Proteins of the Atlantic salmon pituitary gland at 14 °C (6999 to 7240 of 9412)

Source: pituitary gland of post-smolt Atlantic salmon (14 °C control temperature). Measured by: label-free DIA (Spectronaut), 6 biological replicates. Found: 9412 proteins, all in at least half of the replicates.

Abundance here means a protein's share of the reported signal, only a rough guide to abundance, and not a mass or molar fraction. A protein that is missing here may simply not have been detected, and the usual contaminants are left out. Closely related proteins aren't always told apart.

| gene | protein | share (ppm) | found in |
| --- | --- | --- | --- |
| col6a2 | Collagen alpha-2(VI) chain | 7.1 | 6/6 |
| ECHP | enoyl-CoA hydratase | 7.1 | 5/6 |
| LOC106608577 | Neurofilament medium polypeptide-like | 7.1 | 6/6 |
| LOC106603134 | Vacuolar protein sorting-associated protein 51 homolog | 7.1 | 6/6 |
| LOC106611711 | Cleavage stimulation factor subunit 2-like isoform X1 | 7.1 | 6/6 |
| LOC106573185 | FYVE, RhoGEF and PH domain-containing protein 4-like isoform X1 | 7.1 | 6/6 |
| LOC106582899 | alpha-1,2-Mannosidase | 7.1 | 6/6 |
| P4HA2 | procollagen-proline 4-dioxygenase | 7.1 | 6/6 |
| LOC106575249 | Cytoplasmic protein | 7.1 | 5/6 |
| C1QC | Complement C1q subcomponent subunit C | 7.1 | 6/6 |
| LOC106573083 | Neuronal cell adhesion molecule-like isoform X1 | 7.1 | 5/6 |
| LOC106610685 | Peptidase M20 domain-containing protein 2 | 7.1 | 5/6 |
| LOC106606423 | Cytohesin-1-like | 7.1 | 6/6 |
| LOC106569347 | ATP-binding cassette sub-family B member 8, mitochondrial-like | 7.1 | 5/6 |
| bbs2 | Bardet-Biedl syndrome 2 protein homolog | 7.1 | 5/6 |
| LOC106613959 | Glycosaminoglycan xylosylkinase isoform X1 | 7.1 | 5/6 |
| LOC106588593 | protein-serine/threonine phosphatase | 7.1 | 6/6 |
| GALT | Galactose-1-phosphate uridylyltransferase | 7.1 | 6/6 |
| LOC106583176 | La-related protein 4-like isoform X1 | 7.1 | 6/6 |
| LOC106603772 | Protein EMSY-like isoform X1 | 7.1 | 5/6 |
| PACRG | Parkin coregulated gene protein | 7.1 | 5/6 |
| LOC106569186 | Laminin subunit alpha-3-like isoform X1 | 7.1 | 6/6 |
| LOC106589016 | MAP7 domain-containing protein 1-like isoform X1 | 7.1 | 6/6 |
| LOC106583166 | Protein OSCP1-like isoform X1 | 7 | 6/6 |
| cpsf7 | Cleavage and polyadenylation specificity factor subunit 7 isoform X1 | 7 | 5/6 |
| LOC106592046 | Magnesium transporter protein 1-like | 7 | 5/6 |
| LOC106581032 | NAD(+) hydrolase SARM1 | 7 | 6/6 |
| HDAC2 | Histone deacetylase | 7 | 6/6 |
| LOC106599520 | Long-chain-fatty-acid--CoA ligase 3-like | 7 | 5/6 |
| LOC106575318 | Calsequestrin | 7 | 5/6 |
| PGTB | Geranylgeranyl transferase type-2 subunit beta | 7 | 6/6 |
| calcoco2 | Calcium-binding and coiled-coil domain-containing protein 2 isoform X1 | 7 | 6/6 |
| LOC106582185 | GRIP and coiled-coil domain-containing protein 2-like isoform X2 | 7 | 5/6 |
| LOC106592749 | Ensconsin-like | 7 | 5/6 |
| gak | Cyclin-G-associated kinase isoform X1 | 7 | 6/6 |
| LOC106572622 | Transcription initiation factor TFIID subunit 8 | 7 | 6/6 |
| LOC106612582 | Vitamin K-dependent protein S-like isoform X1 | 7 | 6/6 |
| fdft1 | Squalene synthase | 7 | 5/6 |
| LOC106589666 | Regulator of G-protein signaling 17-like isoform X1 | 7 | 5/6 |
| LOC106567020 | non-specific serine/threonine protein kinase | 7 | 5/6 |
| LOC106599824 | Arf-GAP with GTPase, ANK repeat and PH domain-containing protein 3-like isoform X1 | 7 | 5/6 |
| LOC106583354 | Calsyntenin-3-like | 7 | 5/6 |
| LOC100195747 | Dystrobrevin | 7 | 5/6 |
| LOC106562318 | Nucleobindin-2-like isoform X1 | 7 | 6/6 |
| LOC106607513 | Sterile alpha motif domain-containing protein 14-like isoform X1 | 7 | 5/6 |
| gfm2 | Ribosome-releasing factor 2, mitochondrial | 7 | 5/6 |
| pdk1 | Protein-serine/threonine kinase | 7 | 5/6 |
| LOC106573431 | WAS protein family homolog 1-like | 7 | 6/6 |
| LOC106596399 | Protocadherin gamma-C5-like | 7 | 5/6 |
| six2 | Homeobox protein SIX2 isoform X1 | 7 | 6/6 |
| casc1 | Dynein axonemal intermediate chain 7 | 7 | 5/6 |
| LOC106576382 | [tau protein] kinase | 7 | 6/6 |
| LOC106586162 | Formin-like protein 2 isoform X1 | 7 | 6/6 |
| LOC106564832 | Nidogen-1-like | 7 | 6/6 |
| LOC106585299 | Signal-induced proliferation-associated 1-like protein 2 isoform X1 | 7 | 5/6 |
| LOC106605422 | Protein TBRG4-like | 7 | 6/6 |
| LOC106612088 | EH domain-containing protein 1-like | 6.9 | 6/6 |
| LOC106603664 | Dystrobrevin | 6.9 | 6/6 |
| LOC106606645 | Transcription factor SPT20 homolog | 6.9 | 5/6 |
| RAP2C | small monomeric GTPase | 6.9 | 6/6 |
| LOC106560845 | UPF0183 protein C16orf70 homolog isoform X1 | 6.9 | 6/6 |
| LOC106578075 | Docking protein 1b | 6.9 | 5/6 |
| them6 | Protein THEM6 isoform X1 | 6.9 | 5/6 |
| parp2 | Poly [ADP-ribose] polymerase | 6.9 | 6/6 |
| LOC106583822 | non-specific serine/threonine protein kinase | 6.9 | 6/6 |
| stard4 | StAR-related lipid transfer protein 4 | 6.9 | 5/6 |
| trappc9 | Trafficking protein particle complex subunit 9 isoform X1 | 6.9 | 6/6 |
| LOC106609909 | Choline transporter-like protein | 6.9 | 6/6 |
| LOC100286710 | non-specific serine/threonine protein kinase | 6.9 | 5/6 |
| armc4 | Armadillo repeat-containing protein 4 | 6.9 | 5/6 |
| MED17 | Mediator of RNA polymerase II transcription subunit 17 | 6.9 | 5/6 |
| bphl | Valacyclovir hydrolase isoform X1 | 6.9 | 6/6 |
| grid2 | Glutamate receptor | 6.9 | 5/6 |
| LOC106575909 | Cullin-4A-like | 6.9 | 6/6 |
| LOC106601134 | CTAGE family member 5-like isoform X1 | 6.9 | 5/6 |
| LOC106560995 | Protein phosphatase 1H-like isoform X1 | 6.9 | 4/6 |
| PHP14 | 14 kDa phosphohistidine phosphatase | 6.9 | 6/6 |
| LOC106611478 | Zinc finger FYVE domain-containing protein 26 | 6.9 | 5/6 |
| TFP11 | Tuftelin-interacting protein 11 | 6.9 | 6/6 |
| ATPG | ATP synthase subunit gamma | 6.9 | 6/6 |
| tmem132e | Transmembrane protein 132E isoform X1 | 6.9 | 5/6 |
| heatr5a | HEAT repeat-containing protein 5A isoform X1 | 6.9 | 5/6 |
| LOC106603443 | Syntaxin-binding protein 5-like isoform X1 | 6.9 | 6/6 |
| LOC106593286 | Unconventional myosin-Ie-like isoform X1 | 6.9 | 6/6 |
| LOC106571506 | Protein phosphatase 1A-like | 6.9 | 6/6 |
| LOC106604751 | Sodium/hydrogen exchanger | 6.9 | 6/6 |
| fam65a | Protein FAM65A isoform X2 | 6.9 | 4/6 |
| LOC106609767 | KRR1 small subunit processome component | 6.9 | 5/6 |
| LOC106613722 | Tight junction protein ZO-3-like isoform X1 | 6.9 | 5/6 |
| LOC100380702 | Polymerase delta-interacting protein 3 isoform X1 | 6.9 | 6/6 |
| LOC106595956 | Exocyst complex component 6-like | 6.8 | 5/6 |
| LOC106579794 | Ubiquitin-associated domain-containing protein 1 | 6.8 | 6/6 |
| LOC106604190 | Proton-coupled amino acid transporter 1-like | 6.8 | 5/6 |
| LOC106582733 | Protein phosphatase 1H-like isoform X1 | 6.8 | 5/6 |
| LOC106592875 | Coronin-7-like | 6.8 | 6/6 |
| LOC106593256 | Huntingtin-like | 6.8 | 6/6 |
| UBQL4 | Ubiquilin-4 | 6.8 | 5/6 |
| LOC106581002 | Complement C4-B-like | 6.8 | 6/6 |
| LOC106569378 | Nicastrin | 6.8 | 6/6 |
| LOC106576123 | Pleckstrin homology domain-containing family A member 5-like isoform X1 | 6.8 | 6/6 |
| negr1 | Neuronal growth regulator 1 isoform X1 | 6.8 | 5/6 |
| LOC106605320 | Brevican core protein-like isoform X1 | 6.8 | 5/6 |
| LOC106581305 | Solute carrier family 25 member 36-A-like | 6.8 | 5/6 |
| LOC106580598 | Isotocin-neurophysin IT 2-like | 6.8 | 5/6 |
| cntfr | Ciliary neurotrophic factor receptor subunit alpha | 6.8 | 6/6 |
| adap1 | Arf-GAP with dual PH domain-containing protein 1 isoform X1 | 6.8 | 6/6 |
| LOC106564825 | Striatin-like isoform X1 | 6.8 | 6/6 |
| fig4 | Polyphosphoinositide phosphatase | 6.8 | 6/6 |
| LOC106579110 | Rho GTPase-activating protein 23-like isoform X1 | 6.8 | 6/6 |
| LOC106580609 | Eukaryotic translation initiation factor 4 gamma 1-like | 6.8 | 5/6 |
| LOC106607511 | MAGUK p55 subfamily member 3-like isoform X1 | 6.8 | 5/6 |
| LOC106603597 | Solute carrier family 12 member 9-like | 6.8 | 6/6 |
| LOC106568665 | Anion exchange protein | 6.8 | 5/6 |
| LOC106573130 | TBC1 domain family member 15-like | 6.8 | 6/6 |
| LOC106562435 | Unconventional myosin-Va-like | 6.8 | 5/6 |
| LOC106571585 | non-specific serine/threonine protein kinase | 6.8 | 6/6 |
| LOC106568399 | Integrin alpha-2-like | 6.8 | 6/6 |
| LOC106561152 | Talin-2-like isoform X1 | 6.8 | 5/6 |
| gors2 | Golgi reassembly-stacking protein 2 isoform X1 | 6.8 | 6/6 |
| THTPA | Thiamine-triphosphatase | 6.8 | 6/6 |
| LOC106576073 | Dedicator of cytokinesis protein 4-like isoform X1 | 6.8 | 5/6 |
| LOC106592246 | Acyl-coenzyme A thioesterase THEM4-like isoform X1 | 6.8 | 5/6 |
| LOC100380666 | Eosinophil peroxidase | 6.8 | 5/6 |
| LOC106564812 | Signal-induced proliferation-associated 1-like protein 2 isoform X1 | 6.7 | 5/6 |
| LOC106562918 | Zinc finger FYVE domain-containing protein 16-like isoform X1 | 6.7 | 6/6 |
| LOC106562837 | Calcium-binding mitochondrial carrier protein SCaMC-2-like | 6.7 | 6/6 |
| ate1 | Arginyl-tRNA--protein transferase 1 | 6.7 | 5/6 |
| LOC106592127 | Protein kinase C alpha type-like | 6.7 | 5/6 |
| LOC106585853 | Ataxin-2-like isoform X1 | 6.7 | 6/6 |
| LOC106562515 | RILP-like protein 1 isoform X1 | 6.7 | 6/6 |
| LOC106568871 | Thymocyte selection-associated high mobility group box protein TOX-like isoform X1 | 6.7 | 5/6 |
| trip4 | Activating signal cointegrator 1 | 6.7 | 5/6 |
| GCF | GC-rich sequence DNA-binding factor | 6.7 | 6/6 |
| LOC106570981 | Probable global transcription activator SNF2L2 | 6.7 | 5/6 |
| LOC106606070 | Nuclear factor NF-kappa-B p100 subunit-like isoform X1 | 6.7 | 6/6 |
| arfgef2 | Brefeldin A-inhibited guanine nucleotide-exchange protein 2 isoform X1 | 6.7 | 6/6 |
| MTMR2 | Phosphatidylinositol-3,5-bisphosphate 3-phosphatase | 6.7 | 6/6 |
| LOC106564943 | YLP motif-containing protein 1-like | 6.7 | 6/6 |
| LOC106590176 | Retinoic acid receptor responder protein 2 | 6.7 | 6/6 |
| LOC106611356 | Thioredoxin-related transmembrane protein 1-like | 6.7 | 6/6 |
| LOC106577756 | Ephrin-B3-like | 6.7 | 5/6 |
| slc39a10 | Zinc transporter ZIP10 isoform X1 | 6.7 | 6/6 |
| cfap52 | Cilia- and flagella-associated protein 52 | 6.7 | 5/6 |
| RRFM | Ribosome-recycling factor, mitochondrial | 6.7 | 5/6 |
| LOC106609014 | Vang-like protein | 6.7 | 5/6 |
| rin3 | Ras and Rab interactor 3 | 6.7 | 6/6 |
| LOC106601145 | BAI1-associated protein 3-like | 6.7 | 4/6 |
| LOC106574055 | Rab GTPase-activating protein 1-like isoform X1 | 6.7 | 6/6 |
| LOC106576802 | Regulator of microtubule dynamics protein 2-like isoform X1 | 6.7 | 6/6 |
| LOC106570689 | MARCKS-related protein-like | 6.7 | 5/6 |
| LOC106569596 | NAD(+) kinase | 6.7 | 6/6 |
| LOC106575954 | Transcription intermediary factor 1-alpha-like isoform X1 | 6.7 | 6/6 |
| LOC106580199 | Peptidyl-prolyl cis-trans isomerase | 6.7 | 5/6 |
| LOC106590280 | Solute carrier family 12 member 7-like isoform X1 | 6.7 | 6/6 |
| LOC106563217 | Protein KIAA1045 homolog isoform X1 | 6.7 | 5/6 |
| LOC106562306 | Spondin-1 | 6.7 | 5/6 |
| LOC106612673 | Tubulin-specific chaperone cofactor E-like protein | 6.6 | 5/6 |
| LOC100380863 | SLIT-ROBO Rho GTPase-activating protein 3 isoform X1 | 6.6 | 5/6 |
| LOC106612620 | serine--tRNA ligase | 6.6 | 6/6 |
| LOC106605548 | Oxidation resistance protein 1-like | 6.6 | 5/6 |
| LOC106601714 | Guanine nucleotide-binding protein subunit gamma | 6.6 | 5/6 |
| ireb2 | Iron-responsive element-binding protein 2 | 6.6 | 6/6 |
| LOC106577065 | Regulator of G-protein signaling 7-like isoform X1 | 6.6 | 5/6 |
| CHCH6 | Coiled-coil-helix-coiled-coil-helix domain-containing protein 6 | 6.6 | 6/6 |
| LOC106593678 | Cystathionine beta-synthase | 6.6 | 5/6 |
| LOC106576370 | Inhibitor of nuclear factor kappa-B kinase-interacting protein-like isoform X1 | 6.6 | 6/6 |
| LOC106564386 | Parvalbumin | 6.6 | 5/6 |
| LOC106606243 | Rho GTPase-activating protein 44-like | 6.6 | 5/6 |
| arfrp1 | ADP-ribosylation factor-related protein 1 | 6.6 | 6/6 |
| GBG2 | Guanine nucleotide-binding protein subunit gamma | 6.6 | 6/6 |
| LOC106572175 | Mitochondrial carrier homolog 1-like | 6.6 | 5/6 |
| LOC106591029 | Ankyrin-3-like | 6.6 | 5/6 |
| rftn2 | Raftlin-2 | 6.6 | 5/6 |
| ovca2 | Esterase OVCA2 | 6.6 | 6/6 |
| LOC106610761 | Uncharacterized protein crybg1a isoform X1 | 6.6 | 5/6 |
| AAAD | Arylacetamide deacetylase | 6.6 | 5/6 |
| DNJB6 | DnaJ homolog subfamily B member 6 | 6.6 | 6/6 |
| LOC106575636 | Protein SCAF8-like isoform X1 | 6.6 | 6/6 |
| LOC106569577 | Phosphatidylinositol-4,5-bisphosphate 4-phosphatase | 6.6 | 5/6 |
| cpz | Carboxypeptidase Z | 6.6 | 6/6 |
| LOC106593519 | cGMP-dependent 3',5'-cyclic phosphodiesterase-like | 6.6 | 5/6 |
| LOC106567235 | G-patch domain and KOW motifs-containing protein | 6.6 | 6/6 |
| LOC106572294 | Phosphatidylinositol 3,4,5-trisphosphate-dependent Rac exchanger 1 protein-like | 6.6 | 6/6 |
| rexo2 | Oligoribonuclease, mitochondrial | 6.6 | 6/6 |
| LOC106588758 | gamma-glutamylcyclotransferase | 6.6 | 5/6 |
| LOC106585386 | 28S ribosomal protein S30, mitochondrial-like | 6.6 | 6/6 |
| LOC106579997 | alpha-1,2-Mannosidase | 6.6 | 5/6 |
| LOC106571945 | Voltage-dependent L-type calcium channel subunit beta-3-like isoform X1 | 6.6 | 4/6 |
| LOC106575479 | Probable cationic amino acid transporter | 6.6 | 5/6 |
| LOC106604740 | Phospholipid-transporting ATPase | 6.6 | 6/6 |
| LOC106603169 | Lys-63-specific deubiquitinase | 6.5 | 6/6 |
| LOC106565184 | Ubiquitin-associated protein 2-like isoform X1 | 6.5 | 6/6 |
| ENPP4 | Bis(5'-adenosyl)-triphosphatase ENPP4 isoform X1 | 6.5 | 6/6 |
| LOC106571870 | Rabenosyn-5-like | 6.5 | 6/6 |
| LOC106574492 | inositol-3-phosphate synthase | 6.5 | 6/6 |
| LOC106606674 | Neuronal pentraxin-2-like | 6.5 | 5/6 |
| zranb2 | Zinc finger Ran-binding domain-containing protein 2 | 6.5 | 6/6 |
| LOC106599485 | WD repeat-containing protein 37 isoform X1 | 6.5 | 5/6 |
| ankfy1 | Rabankyrin-5 isoform X1 | 6.5 | 6/6 |
| LOC100194717 | Eukaryotic peptide chain release factor subunit 1 | 6.5 | 6/6 |
| trrap | Transformation/transcription domain-associated protein isoform X1 | 6.5 | 5/6 |
| aldh3a2 | Aldehyde dehydrogenase | 6.5 | 6/6 |
| LOC106609939 | Protocadherin Fat 1-like isoform X1 | 6.5 | 5/6 |
| LOC106612410 | choline-phosphate cytidylyltransferase | 6.5 | 6/6 |
| LOC106573036 | Tyrosine-protein phosphatase non-receptor type 9-like | 6.5 | 6/6 |
| GILT | Gamma-interferon-inducible lysosomal thiol reductase | 6.5 | 6/6 |
| LOC106599552 | CCR4-NOT transcription complex subunit 2-like | 6.5 | 5/6 |
| LOC106606471 | Ras-related protein Rab-26-like | 6.5 | 6/6 |
| LAS1L | LAS1-like | 6.5 | 5/6 |
| LOC106561648 | DnaJ homolog subfamily B member 9-like | 6.5 | 5/6 |
| nt5m | 5'(3')-deoxyribonucleotidase, mitochondrial | 6.5 | 6/6 |
| prcp | Lysosomal Pro-X carboxypeptidase | 6.5 | 6/6 |
| LOC106600828 | Insulin-like growth factor 2 mRNA-binding protein 1 isoform X1 | 6.5 | 5/6 |
| rsrc2 | Arginine/serine-rich coiled-coil protein 2 isoform X1 | 6.5 | 6/6 |
| LOC106601593 | TBC1 domain family member 10B-like isoform X1 | 6.5 | 5/6 |
| LOC106603100 | Disks large homolog 4-like isoform X1 | 6.5 | 5/6 |
| CCD16 | Zinc finger protein 830 | 6.5 | 6/6 |
| LOC106567252 | Collagen alpha-1(I) chain-like | 6.5 | 5/6 |
| LOC106581996 | Type I inositol 3,4-bisphosphate 4-phosphatase-like | 6.5 | 5/6 |
| mthfs | 5-formyltetrahydrofolate cyclo-ligase | 6.5 | 6/6 |
| naglu | Alpha-N-acetylglucosaminidase isoform X1 | 6.5 | 6/6 |
| LOC106604909 | glutamine--fructose-6-phosphate transaminase (isomerizing) | 6.5 | 4/6 |
| LOC106569516 | Alpha/beta hydrolase domain-containing protein 17A-like | 6.5 | 6/6 |
| LOC106576796 | Cytoplasmic polyadenylation element-binding protein 3-like isoform X1 | 6.4 | 5/6 |
| cenpv | Centromere protein V | 6.4 | 6/6 |
| LOC106607800 | Uncharacterized protein C1orf198 homolog | 6.4 | 6/6 |
| LOC106568983 | RNA polymerase II subunit B1 CTD phosphatase RPAP2 homolog | 6.4 | 6/6 |
| LOC106566013 | diphosphoinositol-polyphosphate diphosphatase | 6.4 | 6/6 |
| LOC106576794 | TATA-binding protein-associated factor 172-like | 6.4 | 5/6 |
| LOC106613677 | Zinc finger RNA-binding protein-like isoform X1 | 6.4 | 5/6 |
| LOC106578582 | LYR motif-containing protein 4B | 6.4 | 6/6 |
| LOC106562499 | Spermatogenesis-associated protein 5-like protein 1 | 6.4 | 5/6 |
| lrch1 | Leucine-rich repeat and calponin homology domain-containing protein 1 isoform X1 | 6.4 | 6/6 |
| LOC106560349 | Cadherin-2-like | 6.4 | 5/6 |
| LOC106600940 | carnitine O-palmitoyltransferase | 6.4 | 6/6 |
| LOC106604767 | Diacylglycerol kinase | 6.4 | 5/6 |
| LOC106562260 | Calretinin | 6.4 | 6/6 |
| LOC106613490 | Arf-GAP with coiled-coil, ANK repeat and PH domain-containing protein | 6.4 | 6/6 |
| LOC106565449 | Arf-GAP with GTPase, ANK repeat and PH domain-containing protein 1-like isoform X1 | 6.4 | 5/6 |
| LOC106579475 | Thyroid hormone receptor-associated protein 3 | 6.4 | 6/6 |
| LOC106611522 | C1GALT1-specific chaperone 1-like | 6.4 | 5/6 |
| cisd1 | CDGSH iron-sulfur domain-containing protein 1 | 6.4 | 6/6 |